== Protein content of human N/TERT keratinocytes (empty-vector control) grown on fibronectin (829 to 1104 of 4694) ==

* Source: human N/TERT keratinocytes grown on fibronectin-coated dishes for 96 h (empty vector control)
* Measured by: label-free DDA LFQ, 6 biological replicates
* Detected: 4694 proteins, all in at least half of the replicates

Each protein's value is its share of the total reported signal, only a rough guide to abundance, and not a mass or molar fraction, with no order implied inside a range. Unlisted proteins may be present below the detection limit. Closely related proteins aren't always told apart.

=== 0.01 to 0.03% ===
gene name	accession	name
ABCF1	Q8NE71	ATP-binding cassette sub-family F member 1
ABCF2	Q9UG63	ATP-binding cassette sub-family F member 2
ABRACL	Q9P1F3	Costars family protein ABRACL
ACIN1	Q9UKV3	Apoptotic chromatin condensation inducer in the nucleus
ACO1	P21399	Cytoplasmic aconitate hydratase
ACTL6A	O96019	Actin-like protein 6A
ADSS2	P30520	Adenylosuccinate synthetase isozyme 2
AGPS	O00116	Alkyldihydroxyacetonephosphate synthase, peroxisomal
AIFM1	O95831	Apoptosis-inducing factor 1, mitochondrial
AIMP2	Q13155	Aminoacyl tRNA synthase complex-interacting multifunctional protein 2
AK1	P00568	Adenylate kinase isoenzyme 1
ALDH1B1	P30837	Aldehyde dehydrogenase X, mitochondrial
ALDH9A1	P49189	4-trimethylaminobutyraldehyde dehydrogenase
ALDOC	P09972	Fructose-bisphosphate aldolase C
ANXA11	P50995	Annexin A11
AP1B1	Q10567	AP-1 complex subunit beta-1
AP3D1	O14617	AP-3 complex subunit delta-1
API5	Q9BZZ5	Apoptosis inhibitor 5
APMAP	Q9HDC9	Adipocyte plasma membrane-associated protein
APRT	P07741	Adenine phosphoribosyltransferase
ARL3	P36405	ADP-ribosylation factor-like protein 3
ARPC1B	O15143	Actin-related protein 2/3 complex subunit 1B
ARPC5	O15511	Actin-related protein 2/3 complex subunit 5
ATL3	Q6DD88	Atlastin-3
ATP1B3	P54709	Sodium/potassium-transporting ATPase subunit beta-3
ATP5PD	O75947	ATP synthase peripheral stalk subunit d, mitochondrial
ATP6V1B2	P21281	V-type proton ATPase subunit B, brain isoform
BCAP31	P51572	B-cell receptor-associated protein 31
BCLAF1	Q9NYF8	Bcl-2-associated transcription factor 1
BOLA2	Q9H3K6	BolA-like protein 2
BRIX1	Q8TDN6	Ribosome biogenesis protein BRX1 homolog
BUB3	O43684	Mitotic checkpoint protein BUB3
CA2	P00918	Carbonic anhydrase 2
CAB39	Q9Y376	Calcium-binding protein 39
CAPZA2	P47755	F-actin-capping protein subunit alpha-2
CBX3	Q13185	Chromobox protein homolog 3
CCAR2	Q8N163	Cell cycle and apoptosis regulator protein 2
CDC5L	Q99459	Cell division cycle 5-like protein
CDV3	Q9UKY7	Protein CDV3 homolog
CHORDC1	Q9UHD1	Cysteine and histidine-rich domain-containing protein 1
CIAPIN1	Q6FI81	Anamorsin
CLTB	P09497	Clathrin light chain B
CLUH	K7EIG1	Clustered mitochondria homolog
CMPK1	P30085	UMP-CMP kinase
COL17A1	Q9UMD9	Collagen alpha-1(XVII) chain
COPS2	P61201	COP9 signalosome complex subunit 2
COPS3	Q9UNS2	COP9 signalosome complex subunit 3
COPS4	Q9BT78	COP9 signalosome complex subunit 4
COPS6	Q7L5N1	COP9 signalosome complex subunit 6
COPZ1	P61923	Coatomer subunit zeta-1
CRKL	P46109	Crk-like protein
CRYBG1	Q9Y4K1	Beta/gamma crystallin domain-containing protein 1
CSRP1	P21291	Cysteine and glycine-rich protein 1
CYC1	P08574	Cytochrome c1, heme protein, mitochondrial
CYP51A1	Q16850	Lanosterol 14-alpha demethylase
DAZAP1	Q96EP5	DAZ-associated protein 1
DDX18	Q9NVP1	ATP-dependent RNA helicase DDX18
DDX39A	O00148	ATP-dependent RNA helicase DDX39A
DDX46	Q7L014	Probable ATP-dependent RNA helicase DDX46
DEK	P35659	Protein DEK
DGKA	P23743	Diacylglycerol kinase alpha
DHCR24	Q15392	Delta(24)-sterol reductase
DKC1	O60832	H/ACA ribonucleoprotein complex subunit DKC1
DLAT	P10515	Dihydrolipoyllysine-residue acetyltransferase component of pyruvate dehydrogenase complex, mitochondrial
DLST	P36957	Dihydrolipoyllysine-residue succinyltransferase component of 2-oxoglutarate dehydrogenase complex, mitochondrial
DNAJB11	Q9UBS4	DnaJ homolog subfamily B member 11
DNAJC3	Q13217	DnaJ homolog subfamily C member 3
DPP3	Q9NY33	Dipeptidyl peptidase 3
DRG1	Q9Y295	Developmentally-regulated GTP-binding protein 1
DTYMK	P23919	Thymidylate kinase
DYNC1LI1	Q9Y6G9	Cytoplasmic dynein 1 light intermediate chain 1
DYNLL1	P63167	Dynein light chain 1, cytoplasmic
DYNLL2	Q96FJ2	Dynein light chain 2, cytoplasmic
ECHS1	P30084	Enoyl-CoA hydratase, mitochondrial
EHD2	Q9NZN4	EH domain-containing protein 2
EIF3K	Q9UBQ5	Eukaryotic translation initiation factor 3 subunit K
EIF4E	P06730	Eukaryotic translation initiation factor 4E
ELOB	Q15370	Elongin-B
EPHA2	P29317	Ephrin type-A receptor 2
EPPK1	P58107	Epiplakin
ERP29	P30040	Endoplasmic reticulum resident protein 29
ETHE1	O95571	Persulfide dioxygenase ETHE1, mitochondrial
FAM120A	Q9NZB2	Constitutive coactivator of PPAR-gamma-like protein 1
FAU	P62861	Ubiquitin-like FUBI-ribosomal protein eS30 fusion protein
FERMT1	Q9BQL6	Fermitin family homolog 1
FHL1	Q13642	Four and a half LIM domains protein 1
FHL2	Q14192	Four and a half LIM domains protein 2
FKBP3	Q00688	Peptidyl-prolyl cis-trans isomerase FKBP3
FLII	Q13045	Protein flightless-1 homolog
FXR1	P51114	RNA-binding protein FXR1
GDI1	P31150	Rab GDP dissociation inhibitor alpha
GEMIN5	Q8TEQ6	Gem-associated protein 5
GET3	O43681	ATPase GET3
GLG1	Q92896	Golgi apparatus protein 1
GLS	O94925	Glutaminase kidney isoform, mitochondrial
GNAS	P63092	Guanine nucleotide-binding protein G(s) subunit alpha isoforms short
GNPDA1	P46926	Glucosamine-6-phosphate deaminase 1
GPS1	Q13098	COP9 signalosome complex subunit 1
GRHPR	Q9UBQ7	Glyoxylate reductase/hydroxypyruvate reductase
GSDME	O60443	Gasdermin-E
GTF2I	P78347	General transcription factor II-I
GTPBP4	Q9BZE4	GTP-binding protein 4
H2AZ2/H2AZ1	Q71UI9	Histone H2A.V
HADH	Q16836	Hydroxyacyl-coenzyme A dehydrogenase, mitochondrial
HDAC1	Q13547	Histone deacetylase 1
HEATR1	Q9H583	HEAT repeat-containing protein 1
HEXB	P07686	Beta-hexosaminidase subunit beta
HMGA1	P17096	High mobility group protein HMG-I/HMG-Y
HMGN2	P05204	Non-histone chromosomal protein HMG-17
HMOX2	P30519	Heme oxygenase 2
HNRNPH3	P31942	Heterogeneous nuclear ribonucleoprotein H3
HNRNPUL1	Q9BUJ2	Heterogeneous nuclear ribonucleoprotein U-like protein 1
HSPA4L	O95757	Heat shock 70 kDa protein 4L
IDE	P14735	Insulin-degrading enzyme
IFI16	Q16666	Gamma-interferon-inducible protein 16
IGF2BP3	O00425	Insulin-like growth factor 2 mRNA-binding protein 3
IGF2R	P11717	Cation-independent mannose-6-phosphate receptor
IMPDH1	P20839	Inosine-5'-monophosphate dehydrogenase 1
IPO4	Q8TEX9	Importin-4
IPO9	Q96P70	Importin-9
ITGA3	P26006	Integrin alpha-3
ITGA6	P23229	Integrin alpha-6
JPT2	Q9H910	Jupiter microtubule associated homolog 2
KPNA6	O60684	Importin subunit alpha-7
KRT16	P08779	Keratin, type I cytoskeletal 16
LAD1	O00515	Ladinin-1
LAMP1	P11279	Lysosome-associated membrane glycoprotein 1
LARP1	Q6PKG0	La-related protein 1
LDLR	P01130	Low-density lipoprotein receptor
LETM1	O95202	Mitochondrial proton/calcium exchanger protein
LMAN2	Q12907	Vesicular integral-membrane protein VIP36
LONP1	P36776	Lon protease homolog, mitochondrial
LRRC47	Q8N1G4	Leucine-rich repeat-containing protein 47
LUC7L2	Q9Y383	Putative RNA-binding protein Luc7-like 2
LYPLA1	O75608	Acyl-protein thioesterase 1
LYPLA2	O95372	Acyl-protein thioesterase 2
MCM2	P49736	DNA replication licensing factor MCM2
MCTS1	Q9ULC4	Malignant T-cell-amplified sequence 1
ME1	P48163	NADP-dependent malic enzyme
MEAK7	Q6P9B6	MTOR-associated protein MEAK7
METAP2	P50579	Methionine aminopeptidase 2
MRPL13	Q9BYD1	Large ribosomal subunit protein uL13m
MT-CO2	P00403	Cytochrome c oxidase subunit 2
MTDH	Q86UE4	Protein LYRIC
MTREX	P42285	Exosome RNA helicase MTR4
MVD	P53602	Diphosphomevalonate decarboxylase
MYO1E	Q12965	Unconventional myosin-Ie
NAA10	P41227	N-alpha-acetyltransferase 10
NAA50	Q9GZZ1	N-alpha-acetyltransferase 50
NAPA	P54920	Alpha-soluble NSF attachment protein
NAT10	Q9H0A0	RNA cytidine acetyltransferase
NDUFS1	P28331	NADH-ubiquinone oxidoreductase 75 kDa subunit, mitochondrial
NIT2	Q9NQR4	Omega-amidase NIT2
NME1	P15531	Nucleoside diphosphate kinase A
NMT1	P30419	Glycylpeptide N-tetradecanoyltransferase 1
NOLC1	Q14978	Nucleolar and coiled-body phosphoprotein 1
NOP2	P46087	28S rRNA (cytosine(4447)-C(5))-methyltransferase
NPC2	P61916	NPC intracellular cholesterol transporter 2
NRDC	O43847	Nardilysin
NUP155	O75694	Nuclear pore complex protein Nup155
NUP205	Q92621	Nuclear pore complex protein Nup205
OXSR1	O95747	Serine/threonine-protein kinase OSR1
P4HA1	P13674	Prolyl 4-hydroxylase subunit alpha-1
PAFAH1B1	P43034	Platelet-activating factor acetylhydrolase IB subunit beta
PAFAH1B3	Q15102	Platelet-activating factor acetylhydrolase IB subunit alpha1
PALLD	Q8WX93	Palladin
PAPSS1	O43252	Bifunctional 3'-phosphoadenosine 5'-phosphosulfate synthase 1
PC	P11498	Pyruvate carboxylase, mitochondrial
PCK2	Q16822	Phosphoenolpyruvate carboxykinase [GTP], mitochondrial
PCYOX1	Q9UHG3	Prenylcysteine oxidase 1
PDCD10	Q9BUL8	Programmed cell death protein 10
PDCD11	Q14690	Protein RRP5 homolog
PDHA1	P08559	Pyruvate dehydrogenase E1 component subunit alpha, somatic form, mitochondrial
PDHB	P11177	Pyruvate dehydrogenase E1 component subunit beta, mitochondrial
PDLIM7	Q9NR12	PDZ and LIM domain protein 7
PFAS	O15067	Phosphoribosylformylglycinamidine synthase
PFDN6	O15212	Prefoldin subunit 6
PFKM	P08237	ATP-dependent 6-phosphofructokinase, muscle type
PFN2	C9J0J7	Profilin
PGM3	O95394	Phosphoacetylglucosamine mutase
PLOD1	Q02809	Procollagen-lysine,2-oxoglutarate 5-dioxygenase 1
PLOD3	O60568	Multifunctional procollagen lysine hydroxylase and glycosyltransferase LH3
PNPT1	Q8TCS8	Polyribonucleotide nucleotidyltransferase 1, mitochondrial
POFUT1	Q9H488	GDP-fucose protein O-fucosyltransferase 1
PPIF	P30405	Peptidyl-prolyl cis-trans isomerase F, mitochondrial
PPM1G	O15355	Protein phosphatase 1G
PPP1CA	P62136	Serine/threonine-protein phosphatase PP1-alpha catalytic subunit
PPP1R13L	Q8WUF5	RelA-associated inhibitor
PPP3CA	Q08209	Protein phosphatase 3 catalytic subunit alpha
PPP5C	P53041	Serine/threonine-protein phosphatase 5
PRRC2C	Q9Y520	Protein PRRC2C
PSMB2	P49721	Proteasome subunit beta type-2
PSMB4	P28070	Proteasome subunit beta type-4
PSMB6	P28072	Proteasome subunit beta type-6
PSMB7	Q99436	Proteasome subunit beta type-7
PSMD4	P55036	26S proteasome non-ATPase regulatory subunit 4
PSMD5	Q16401	26S proteasome non-ATPase regulatory subunit 5
PSMD8	P48556	26S proteasome non-ATPase regulatory subunit 8
PTPN11	Q06124	Tyrosine-protein phosphatase non-receptor type 11
PYCARD	Q9ULZ3	Apoptosis-associated speck-like protein containing a CARD
RAB5C	P51148	Ras-related protein Rab-5C
RAP1GDS1	P52306	Rap1 GTPase-GDP dissociation stimulator 1
RBM14	Q96PK6	RNA-binding protein 14
RO60	P10155	RNA-binding protein RO60
RPS10-NUDT3	A0A1W2PQS6	Small ribosomal subunit protein eS10
RPS27	P42677	Small ribosomal subunit protein eS27
RPS27L	Q71UM5	Ribosomal protein eS27-like
RPS6KA1	Q15418	Ribosomal protein S6 kinase alpha-1
RRM1	P23921	Ribonucleoside-diphosphate reductase large subunit
RRP12	Q5JTH9	RRP12-like protein
RWDD4	Q6NW29	RWD domain-containing protein 4
SAE1	Q9UBE0	SUMO-activating enzyme subunit 1
SAFB	Q15424	Scaffold attachment factor B1
SAMHD1	Q9Y3Z3	Deoxynucleoside triphosphate triphosphohydrolase SAMHD1
SBDS	Q9Y3A5	Ribosome maturation protein SBDS
SCP2	P22307	Sterol carrier protein 2
SEC14L2	O76054	SEC14-like protein 2
SEC61A1	P61619	Protein transport protein Sec61 subunit alpha isoform 1
SERPINB2	P05120	Plasminogen activator inhibitor 2
SERPINB6	P35237	Serpin B6
SF1	Q15637	Splicing factor 1
SF3A3	Q12874	Splicing factor 3A subunit 3
SFXN1	Q9H9B4	Sideroflexin-1
SLC1A5	Q15758	Neutral amino acid transporter B(0)
SLC25A24	Q6NUK1	Mitochondrial adenyl nucleotide antiporter SLC25A24
SMARCA5	O60264	SWI/SNF-related matrix-associated actin-dependent regulator of chromatin subfamily A member 5
SNRNP40	Q96DI7	U5 small nuclear ribonucleoprotein 40 kDa protein
SNRNP70	P08621	U1 small nuclear ribonucleoprotein 70 kDa
SNRPD1	P62314	Small nuclear ribonucleoprotein Sm D1
SNRPG/SNRPGP15	P62308	Small nuclear ribonucleoprotein G
SNU13	P55769	NHP2-like protein 1
SNX3	O60493	Sorting nexin-3
SRI	P30626	Sorcin
SRM	P19623	Spermidine synthase
SRP14	P37108	Signal recognition particle 14 kDa protein
SRP54	P61011	Signal recognition particle subunit SRP54
SRP68	Q9UHB9	Signal recognition particle subunit SRP68
SRP9	P49458	Signal recognition particle 9 kDa protein
SRRT	Q9BXP5	Serrate RNA effector molecule homolog
SRSF2	Q01130	Serine/arginine-rich splicing factor 2
SSR4	P51571	Translocon-associated protein subunit delta
STK24	Q9Y6E0	Serine/threonine-protein kinase 24
STT3A	P46977	Dolichyl-diphosphooligosaccharide--protein glycosyltransferase subunit STT3A
SUB1	P53999	Activated RNA polymerase II transcriptional coactivator p15
SUCLG1	P53597	Succinate--CoA ligase [ADP/GDP-forming] subunit alpha, mitochondrial
SUGT1	Q9Y2Z0	Protein SGT1 homolog
TAF15	Q92804	TATA-binding protein-associated factor 2N
TARDBP	Q13148	TAR DNA-binding protein 43
TCOF1	Q13428	Treacle protein
TFG	Q92734	Protein TFG
TJP1	Q07157	Tight junction protein 1
TJP2	Q9UDY2	Tight junction protein 2
TMEM43	Q9BTV4	Transmembrane protein 43
TOMM70	O94826	Mitochondrial import receptor subunit TOM70
TPP2	P29144	Tripeptidyl-peptidase 2
TRA2B	P62995	Transformer-2 protein homolog beta
TRIM4	Q9C037	E3 ubiquitin-protein ligase TRIM4
TRIP6	Q15654	Thyroid receptor-interacting protein 6
TRMT112	Q9UI30	Multifunctional methyltransferase subunit TRM112-like protein
TSN	Q15631	Translin
TUBA1A	Q71U36	Tubulin alpha-1A chain
TWF1	Q12792	Twinfilin-1
TXNL1	O43396	Thioredoxin-like protein 1
UBE2I	P63279	SUMO-conjugating enzyme UBC9
UBQLN1	Q9UMX0	Ubiquilin-1
UMPS	P11172	Uridine 5'-monophosphate synthase
UNC45A	Q9H3U1	Protein unc-45 homolog A
UROD	P06132	Uroporphyrinogen decarboxylase
USP7	Q93009	Ubiquitin carboxyl-terminal hydrolase 7
VASP	P50552	Vasodilator-stimulated phosphoprotein
VPS26A	O75436	Vacuolar protein sorting-associated protein 26A
VPS29	Q9UBQ0	Vacuolar protein sorting-associated protein 29
VPS4B	O75351	Vacuolar protein sorting-associated protein 4B
XRN2	Q9H0D6	5'-3' exoribonuclease 2
YBX3	P16989	Y-box-binding protein 3
ZC3HAV1	Q7Z2W4	Zinc finger CCCH-type antiviral protein 1